**Proteome of uninduced human NCI-H510 small cell lung cancer cells (1 to 288 of 4615)**

NCI-H510 is a human small cell lung cancer line of the neuroendocrine, ASCL1-driven type. The cells here carry a doxycycline-inducible construct for the transcription factor ONECUT2 and were grown without doxycycline, so they show the baseline whole-cell proteome.

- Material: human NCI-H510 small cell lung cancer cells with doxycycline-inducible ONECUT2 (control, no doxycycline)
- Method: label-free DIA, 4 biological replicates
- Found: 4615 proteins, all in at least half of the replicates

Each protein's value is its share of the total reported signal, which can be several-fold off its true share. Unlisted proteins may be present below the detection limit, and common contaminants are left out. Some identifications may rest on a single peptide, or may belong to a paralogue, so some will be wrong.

- H4C1 – Histone H4 [6.9%]
- HSPD1 – 60 kDa heat shock protein, mitochondrial [2.9%]
- HSPE1 – 10 kDa heat shock protein, mitochondrial [1.6%]
- KRT18 – Keratin, type I cytoskeletal 18 [1.5%]
- PTMA – Prothymosin alpha [1.5%]
- KRT8 – Keratin, type II cytoskeletal 8 [1.4%]
- HNRNPM – Heterogeneous nuclear ribonucleoprotein M [1.4%]
- HSPA5 – Endoplasmic reticulum chaperone BiP [1.3%]
- ENO1 – Alpha-enolase [1.3%]
- NCL – Nucleolin [1.1%]
- ATP5F1B – ATP synthase F(1) complex subunit beta, mitochondrial [1.1%]
- EEF2 – Elongation factor 2 [1%]
- HSP90B1 – Endoplasmin [0.96%]
- HSP90AB1 – Heat shock protein HSP 90-beta [0.89%]
- HSP90AA1 – Heat shock protein HSP 90-alpha [0.86%]
- HSPA9 – Stress-70 protein, mitochondrial [0.83%]
- PDIA3 – Protein disulfide-isomerase A3 [0.71%]
- PARP1 – Poly [ADP-ribose] polymerase 1 [0.71%]
- RAN – GTP-binding nuclear protein Ran [0.7%]
- DHX9 – ATP-dependent RNA helicase A [0.66%]
- TUBB – Tubulin beta chain [0.65%]
- PGD – 6-phosphogluconate dehydrogenase, decarboxylating [0.63%]
- PARK7 – Parkinson disease protein 7 [0.58%]
- COTL1 – Coactosin-like protein [0.55%]
- MIF – Macrophage migration inhibitory factor [0.53%]
- LMNB1 – Lamin-B1 [0.5%]
- PFN1 – Profilin-1 [0.49%]
- PRDX3 – Thioredoxin-dependent peroxide reductase, mitochondrial [0.45%]
- RPS3A – Small ribosomal subunit protein eS1 [0.45%]
- TUFM – Elongation factor Tu, mitochondrial [0.43%]
- DYNC1H1 – Cytoplasmic dynein 1 heavy chain 1 [0.43%]
- CLTC – Clathrin heavy chain 1 [0.41%]
- YWHAZ – 14-3-3 protein zeta/delta [0.41%]
- CFL1 – Cofilin-1 [0.4%]
- SRSF3 – Serine/arginine-rich splicing factor 3 [0.4%]
- P4HB – Protein disulfide-isomerase [0.4%]
- UCHL1 – Ubiquitin carboxyl-terminal hydrolase isozyme L1 [0.39%]
- RACK1 – Small ribosomal subunit protein RACK1 [0.39%]
- LRPPRC – Leucine-rich PPR motif-containing protein, mitochondrial [0.39%]
- PHGDH – D-3-phosphoglycerate dehydrogenase [0.37%]
- RCC2 – Protein RCC2 [0.36%]
- HNRNPA1 – Heterogeneous nuclear ribonucleoprotein A1 [0.34%]
- CALR – Calreticulin [0.34%]
- RPSA – Small ribosomal subunit protein uS2 [0.31%]
- FASN – Fatty acid synthase [0.3%]
- PRDX1 – Peroxiredoxin-1 [0.3%]
- CS – Citrate synthase, mitochondrial [0.3%]
- VCP – Transitional endoplasmic reticulum ATPase [0.29%]
- MTHFD1 – C-1-tetrahydrofolate synthase, cytoplasmic [0.29%]
- RPL30 – Large ribosomal subunit protein eL30 [0.29%]
- LDHB – L-lactate dehydrogenase B chain [0.28%]
- PDIA4 – Protein disulfide-isomerase A4 [0.28%]
- RPS18 – Small ribosomal subunit protein uS13 [0.27%]
- PDIA6 – Protein disulfide-isomerase A6 [0.25%]
- HADHA – Trifunctional enzyme subunit alpha, mitochondrial [0.25%]
- PCBP1 – Poly(rC)-binding protein 1 [0.24%]
- XRCC5 – X-ray repair cross-complementing protein 5 [0.23%]
- PCNA – Proliferating cell nuclear antigen [0.23%]
- CKB – Creatine kinase B-type [0.23%]
- HADHB – Trifunctional enzyme subunit beta, mitochondrial [0.23%]
- GAPDH – Glyceraldehyde-3-phosphate dehydrogenase [0.22%]
- RALY – RNA-binding protein Raly [0.22%]
- KHSRP – Far upstream element-binding protein 2 [0.22%]
- PRPF19 – Pre-mRNA-processing factor 19 [0.22%]
- HSPA8 – Heat shock cognate 71 kDa protein [0.22%]
- HNRNPA3 – Heterogeneous nuclear ribonucleoprotein A3 [0.21%]
- ACADM – Medium-chain specific acyl-CoA dehydrogenase, mitochondrial [0.21%]
- SRM – Spermidine synthase [0.21%]
- HMGB3 – High mobility group protein B3 [0.21%]
- EIF4A3 – Eukaryotic initiation factor 4A-III [0.21%]
- YWHAQ – 14-3-3 protein theta [0.21%]
- TOP2A – DNA topoisomerase 2-alpha [0.21%]
- FKBP4 – Peptidyl-prolyl cis-trans isomerase FKBP4 [0.21%]
- RPS6 – Small ribosomal subunit protein eS6 [0.21%]
- PRKCSH – Glucosidase 2 subunit beta [0.21%]
- RPL22 – Large ribosomal subunit protein eL22 [0.21%]
- PPIB – Peptidyl-prolyl cis-trans isomerase B [0.2%]
- RPS19 – Small ribosomal subunit protein eS19 [0.2%]
- ALDH18A1 – Delta-1-pyrroline-5-carboxylate synthase [0.2%]
- RPS25 – Small ribosomal subunit protein eS25 [0.2%]
- TCP1 – T-complex protein 1 subunit alpha [0.2%]
- ATP5PO – ATP synthase peripheral stalk subunit OSCP, mitochondrial [0.2%]
- RPN1 – Dolichyl-diphosphooligosaccharide--protein glycosyltransferase subunit 1 [0.19%]
- LGALS3BP – Galectin-3-binding protein [0.19%]
- KRT7 – Keratin, type II cytoskeletal 7 [0.19%]
- RPS14 – Small ribosomal subunit protein uS11 [0.19%]
- PRDX2 – Peroxiredoxin-2 [0.18%]
- RPS8 – Small ribosomal subunit protein eS8 [0.18%]
- HNRNPH1 – Heterogeneous nuclear ribonucleoprotein H [0.18%]
- H1-4 – Histone H1.4 [0.17%]
- DECR1 – 2,4-dienoyl-CoA reductase [(3E)-enoyl-CoA-producing], mitochondrial [0.17%]
- ILF2 – Interleukin enhancer-binding factor 2 [0.17%]
- CLIC1 – Chloride intracellular channel protein 1 [0.17%]
- RPS11 – Small ribosomal subunit protein uS17 [0.17%]
- TOP1 – DNA topoisomerase 1 [0.17%]
- RPS2 – Small ribosomal subunit protein uS5 [0.17%]
- ERH – Enhancer of rudimentary homolog [0.16%]
- LSM1 – U6 snRNA-associated Sm-like protein LSm1 [0.16%]
- SLC25A5 – ADP/ATP translocase 2 [0.16%]
- RPL4 – Large ribosomal subunit protein uL4 [0.16%]
- GTF2I – General transcription factor II-I [0.16%]
- SUPT16H – FACT complex subunit SPT16 [0.16%]
- RPS20 – Small ribosomal subunit protein uS10 [0.16%]
- CAD – Multifunctional protein CAD [0.15%]
- EPRS1 – Bifunctional glutamate/proline--tRNA ligase [0.15%]
- H2AX – Histone H2AX [0.15%]
- PTBP1 – Polypyrimidine tract-binding protein 1 [0.15%]
- DHX15 – ATP-dependent RNA helicase DHX15 [0.15%]
- SRP14 – Signal recognition particle 14 kDa protein [0.15%]
- PSMA1 – Proteasome subunit alpha type-1 [0.15%]
- RPS9 – Small ribosomal subunit protein uS4 [0.15%]
- SSRP1 – FACT complex subunit SSRP1 [0.15%]
- LMAN1 – Protein ERGIC-53 [0.15%]
- PPIA – Peptidyl-prolyl cis-trans isomerase A [0.15%]
- HSPA2 – Heat shock-related 70 kDa protein 2 [0.14%]
- DPYSL2 – Dihydropyrimidinase-related protein 2 [0.14%]
- RPS7 – Small ribosomal subunit protein eS7 [0.14%]
- PRPF8 – Pre-mRNA-processing-splicing factor 8 [0.14%]
- SF3B2 – Splicing factor 3B subunit 2 [0.14%]
- SND1 – Staphylococcal nuclease domain-containing protein 1 [0.14%]
- RPLP2 – Large ribosomal subunit protein P2 [0.14%]
- RPL12 – Large ribosomal subunit protein uL11 [0.14%]
- RPL10A – Large ribosomal subunit protein uL1 [0.14%]
- RPL5 – Large ribosomal subunit protein uL18 [0.14%]
- SMC3 – Structural maintenance of chromosomes protein 3 [0.14%]
- FLNA – Filamin-A [0.13%]
- PPA1 – Inorganic pyrophosphatase [0.13%]
- SFPQ – Splicing factor, proline- and glutamine-rich [0.13%]
- FBL – rRNA 2'-O-methyltransferase fibrillarin [0.13%]
- RPS13 – Small ribosomal subunit protein uS15 [0.13%]
- MATR3 – Matrin-3 [0.13%]
- CPNE3 – Copine-3 [0.13%]
- SSB – Lupus La protein [0.13%]
- RPL23 – Large ribosomal subunit protein uL14 [0.13%]
- RBM14 – RNA-binding protein 14 [0.13%]
- SMC1A – Structural maintenance of chromosomes protein 1A [0.12%]
- TALDO1 – Transaldolase [0.12%]
- PHB1 – Prohibitin 1 [0.12%]
- EEF1B2 – Elongation factor 1-beta [0.12%]
- PRDX6 – Peroxiredoxin-6 [0.12%]
- MDH2 – Malate dehydrogenase, mitochondrial [0.12%]
- ERP29 – Endoplasmic reticulum resident protein 29 [0.12%]
- BAZ1A – Bromodomain adjacent to zinc finger domain protein 1A [0.12%]
- NOP56 – Nucleolar protein 56 [0.12%]
- RPL8 – Large ribosomal subunit protein uL2 [0.12%]
- RPL3 – Large ribosomal subunit protein uL3 [0.12%]
- PEBP1 – Phosphatidylethanolamine-binding protein 1 [0.12%]
- ANXA7 – Annexin A7 [0.12%]
- PAFAH1B3 – Platelet-activating factor acetylhydrolase IB subunit alpha1 [0.11%]
- TPI1 – Triosephosphate isomerase [0.11%]
- RPL6 – Large ribosomal subunit protein eL6 [0.11%]
- RPS15A – Small ribosomal subunit protein uS8 [0.11%]
- NUDC – Nuclear migration protein nudC [0.11%]
- THRAP3 – Thyroid hormone receptor-associated protein 3 [0.11%]
- NNT – NAD(P) transhydrogenase, mitochondrial [0.11%]
- VDAC1 – Non-selective voltage-gated ion channel VDAC1 [0.11%]
- RPS16 – Small ribosomal subunit protein uS9 [0.11%]
- HNRNPA2B1 – Heterogeneous nuclear ribonucleoproteins A2/B1 [0.11%]
- MYH9 – Myosin-9 [0.11%]
- RPL35A – Large ribosomal subunit protein eL33 [0.11%]
- HNRNPF – Heterogeneous nuclear ribonucleoprotein F [0.11%]
- RPS12 – Small ribosomal subunit protein eS12 [0.11%]
- RPS21 – Small ribosomal subunit protein eS21 [0.11%]
- SNRPD3 – Small nuclear ribonucleoprotein Sm D3 [0.11%]
- ECH1 – Delta(3,5)-Delta(2,4)-dienoyl-CoA isomerase, mitochondrial [0.11%]
- FSCN1 – Fascin [0.11%]
- CKAP4 – Cytoskeleton-associated protein 4 [0.11%]
- APEX1 – DNA repair nuclease/redox regulator APEX1 [0.11%]
- MCM4 – DNA replication licensing factor MCM4 [0.1%]
- SMARCA5 – SWI/SNF-related matrix-associated actin-dependent regulator of chromatin subfamily A member 5 [0.1%]
- SOD1 – Superoxide dismutase [Cu-Zn] [0.1%]
- SF3B1 – Splicing factor 3B subunit 1 [0.1%]
- AHCY – Adenosylhomocysteinase [0.1%]
- SNRNP200 – U5 small nuclear ribonucleoprotein 200 kDa helicase [0.1%]
- DLAT – Dihydrolipoyllysine-residue acetyltransferase component of pyruvate dehydrogenase complex, mitochondrial [0.1%]
- PSMB6 – Proteasome subunit beta type-6 [0.098%]
- GCN1 – Stalled ribosome sensor GCN1 [0.097%]
- VARS1 – Valine--tRNA ligase [0.097%]
- NOP58 – Nucleolar protein 58 [0.096%]
- MCM6 – DNA replication licensing factor MCM6 [0.095%]
- MACROH2A1 – Core histone macro-H2A.1 [0.095%]
- HNRNPA0 – Heterogeneous nuclear ribonucleoprotein A0 [0.094%]
- COX5B – Cytochrome c oxidase subunit 5B, mitochondrial [0.094%]
- EEF1G – Elongation factor 1-gamma [0.094%]
- TUBB4B – Tubulin beta-4B chain [0.093%]
- IARS1 – Isoleucine--tRNA ligase, cytoplasmic [0.093%]
- COX5A – Cytochrome c oxidase subunit 5A, mitochondrial [0.092%]
- RPS4X – Small ribosomal subunit protein eS4, X isoform [0.091%]
- DDB1 – DNA damage-binding protein 1 [0.091%]
- FUS – RNA-binding protein FUS [0.091%]
- CTSD – Cathepsin D [0.09%]
- LRRC59 – Leucine-rich repeat-containing protein 59 [0.09%]
- GLO1 – Lactoylglutathione lyase [0.09%]
- AKR1A1 – Aldo-keto reductase family 1 member A1 [0.089%]
- PPP2R1A – Serine/threonine-protein phosphatase 2A 65 kDa regulatory subunit A alpha isoform [0.089%]
- MCM2 – DNA replication licensing factor MCM2 [0.089%]
- BUB3 – Mitotic checkpoint protein BUB3 [0.089%]
- UQCRC2 – Cytochrome b-c1 complex subunit 2, mitochondrial [0.088%]
- SRSF6 – Serine/arginine-rich splicing factor 6 [0.088%]
- RPS17 – Small ribosomal subunit protein eS17 [0.088%]
- EIF3B – Eukaryotic translation initiation factor 3 subunit B [0.088%]
- CORO1A – Coronin-1A [0.087%]
- PSMA3 – Proteasome subunit alpha type-3 [0.086%]
- H1-2 – Histone H1.2 [0.086%]
- HNRNPUL2 – Heterogeneous nuclear ribonucleoprotein U-like protein 2 [0.086%]
- MAP1B – Microtubule-associated protein 1B [0.085%]
- HMGB2 – High mobility group protein B2 [0.085%]
- MCM5 – DNA replication licensing factor MCM5 [0.084%]
- YWHAG – 14-3-3 protein gamma [0.084%]
- LMNB2 – Lamin-B2 [0.084%]
- PSMC6 – 26S proteasome regulatory subunit 10B [0.084%]
- ATP6V1A – V-type proton ATPase catalytic subunit A [0.084%]
- SFXN1 – Sideroflexin-1 [0.083%]
- IMPDH2 – Inosine-5'-monophosphate dehydrogenase 2 [0.083%]
- UQCRC1 – Cytochrome b-c1 complex subunit 1, mitochondrial [0.082%]
- EIF2S1 – Eukaryotic translation initiation factor 2 subunit 1 [0.082%]
- RPL14 – Large ribosomal subunit protein eL14 [0.082%]
- RAB7A – Ras-related protein Rab-7a [0.081%]
- PTGES3 – Prostaglandin E synthase 3 [0.08%]
- ALYREF – THO complex subunit 4 [0.079%]
- IARS2 – Isoleucine--tRNA ligase, mitochondrial [0.079%]
- SLC25A3 – Solute carrier family 25 member 3 [0.079%]
- CALM1/CALM2/CALM3 – Calmodulin-1 [0.079%]
- TFRC – Transferrin receptor protein 1 [0.079%]
- PYGB – Glycogen phosphorylase, brain form [0.078%]
- MSN – Moesin [0.078%]
- HSPB1 – Heat shock protein beta-1 [0.078%]
- TRAP1 – Heat shock protein 75 kDa, mitochondrial [0.078%]
- PNPT1 – Polyribonucleotide nucleotidyltransferase 1, mitochondrial [0.077%]
- ABT1 – Activator of basal transcription 1 [0.077%]
- SLC25A6 – ADP/ATP translocase 3 [0.077%]
- CDC5L – Cell division cycle 5-like protein [0.077%]
- PSME1 – Proteasome activator complex subunit 1 [0.077%]
- SNRPB/SNRPN – Small nuclear ribonucleoprotein-associated proteins B and B' [0.076%]
- XPO5 – Exportin-5 [0.076%]
- RTCB – RNA-splicing ligase RtcB homolog [0.075%]
- MRTO4 – mRNA turnover protein 4 homolog [0.075%]
- SNU13 – NHP2-like protein 1 [0.075%]
- UGGT1 – UDP-glucose:glycoprotein glucosyltransferase 1 [0.074%]
- UPF1 – Regulator of nonsense transcripts 1 [0.074%]
- DDX39B – Spliceosome RNA helicase DDX39B [0.074%]
- KPNA2 – Importin subunit alpha-1 [0.074%]
- ACO2 – Aconitate hydratase, mitochondrial [0.073%]
- TMPO – Lamina-associated polypeptide 2, isoform alpha [0.073%]
- SRSF9 – Serine/arginine-rich splicing factor 9 [0.073%]
- RPS28 – Small ribosomal subunit protein eS28 [0.072%]
- MACROH2A2 – Core histone macro-H2A.2 [0.072%]
- RPL27 – Large ribosomal subunit protein eL27 [0.072%]
- SNIP1 – Smad nuclear-interacting protein 1 [0.072%]
- DARS2 – Aspartate--tRNA ligase, mitochondrial [0.072%]
- TXNL1 – Thioredoxin-like protein 1 [0.072%]
- TMED10 – Transmembrane emp24 domain-containing protein 10 [0.071%]
- ANXA11 – Annexin A11 [0.071%]
- SRRM2 – Serine/arginine repetitive matrix protein 2 [0.071%]
- SAFB – Scaffold attachment factor B1 [0.07%]
- KPNB1 – Importin subunit beta-1 [0.07%]
- ECHS1 – Enoyl-CoA hydratase, mitochondrial [0.07%]
- ACAA2 – 3-ketoacyl-CoA thiolase, mitochondrial [0.07%]
- PNN – Pinin [0.069%]
- PPM1G – Protein phosphatase 1G [0.068%]
- H3-7 – Histone H3-7 [0.068%]
- NUP210 – Nuclear pore membrane glycoprotein 210 [0.068%]
- ERP44 – Endoplasmic reticulum resident protein 44 [0.067%]
- NARS1 – Asparagine--tRNA ligase, cytoplasmic [0.067%]
- RPL7A – Large ribosomal subunit protein eL8 [0.067%]
- PSMD11 – 26S proteasome non-ATPase regulatory subunit 11 [0.067%]
- YRDC – Threonylcarbamoyl-AMP synthase [0.067%]
- TUBB2B – Tubulin beta-2B chain [0.066%]
- TMSB10 – Thymosin beta-10 [0.066%]
- RPS23 – Small ribosomal subunit protein uS12 [0.066%]
- PSMB4 – Proteasome subunit beta type-4 [0.066%]
- RPL27A – Large ribosomal subunit protein uL15 [0.066%]
- YWHAE – 14-3-3 protein epsilon [0.065%]
- SDHB – Succinate dehydrogenase [ubiquinone] iron-sulfur subunit, mitochondrial [0.065%]
- ALDOA – Fructose-bisphosphate aldolase A [0.064%]
- ACAT1 – Acetyl-CoA acetyltransferase, mitochondrial [0.063%]
- PSPH – Phosphoserine phosphatase [0.063%]
- SMARCA4 – SWI/SNF-related matrix-associated actin-dependent regulator of chromatin subfamily A member 4 [0.063%]
- RPS5 – Small ribosomal subunit protein uS7 [0.063%]
- SF3B3 – Splicing factor 3B subunit 3 [0.063%]
- YARS1 – Tyrosine--tRNA ligase, cytoplasmic [0.063%]
- AFG3L2 – Mitochondrial inner membrane m-AAA protease component AFG3L2 [0.063%]
- DDX46 – Probable ATP-dependent RNA helicase DDX46 [0.063%]
- RPL23A – Large ribosomal subunit protein uL23 [0.062%]
- PSMA2 – Proteasome subunit alpha type-2 [0.062%]
- ACSL3 – Fatty acid CoA ligase Acsl3 [0.062%]
- HCFC1 – Host cell factor 1 [0.062%]
- RPA1 – Replication protein A 70 kDa DNA-binding subunit [0.062%]

Abundant chaperones, glycolytic enzymes and nuclear proteins lead the list, as expected for a cultured cell lysate. The simple-epithelial keratins 8 and 18 and the neuronal ubiquitin hydrolase UCHL1 rank highly, which fits a neuroendocrine carcinoma of epithelial origin.